**Positive-mode polar metabolites in gastrocnemius muscle of aged versus young male C57BL/6J mice**

Gastrocnemius muscle from 28-month-old male C57BL/6J mice was compared with that of 8-week-old males to study metabolic changes during sarcopenia, the age-related loss of muscle mass and function. Water-soluble metabolites were measured by capillary electrophoresis time-of-flight mass spectrometry in positive ion mode. The young animals are close to adolescence, so differences reflect both maturation and ageing.

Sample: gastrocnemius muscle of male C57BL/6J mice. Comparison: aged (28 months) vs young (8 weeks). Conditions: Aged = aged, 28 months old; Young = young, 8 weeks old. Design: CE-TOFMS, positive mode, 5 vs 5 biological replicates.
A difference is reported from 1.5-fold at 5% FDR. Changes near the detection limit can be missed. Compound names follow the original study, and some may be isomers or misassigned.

Of 99 compounds tested, 9 were higher and 8 lower in “Aged” than in “Young”.

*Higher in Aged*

| Molecule | Fold change | Replicates agreeing | q |
| --- | --- | --- | --- |
| Carboxymethyllysine | 4.8-fold | 5/5 | 1e-07 |
| 1-Methylhistamine | 4.8-fold | 5/5 | 6e-08 |
| Histamine | 2.6-fold | 5/5 | 8e-06 |
| Homocarnosine | 1.8-fold | 5/5 | 0.0002 |
| Acetylcholine | 1.8-fold | 5/5 | 0.001 |
| Thiamine | 1.8-fold | 3/3 | 0.01 |
| Guanosine | 1.8-fold | 5/5 | 0.03 |
| Serotonin | 1.6-fold | 4/4 | 0.007 |
| Cysteine-glutathione disulfide | 1.6-fold | 5/5 | 0.02 |

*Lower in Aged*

| Molecule | Fold change | Replicates agreeing | q |
| --- | --- | --- | --- |
| Hydroxyproline | 3-fold | 5/5 | 1e-07 |
| Spermine | 2-fold | 5/5 | 0.002 |
| N6-Methyllysine | 1.8-fold | 5/5 | 0.0007 |
| Spermidine | 1.7-fold | 5/5 | 0.007 |
| 1-Methylnicotinamide | 1.7-fold | 4/4 | 0.02 |
| beta-Alanyl-lysine | 1.6-fold | 3/3 | 0.04 |
| beta-Alanine | 1.6-fold | 5/5 | 0.007 |
| Phosphorylcholine | 1.5-fold | 5/5 | 0.004 |

Carboxymethyllysine, an advanced glycation end product that accumulates with age, is among the largest increases, along with histamine and its breakdown product 1-methylhistamine. The polyamines spermine and spermidine are lower in aged muscle, as is hydroxyproline, a component of collagen, while acetylcholine and serotonin are higher.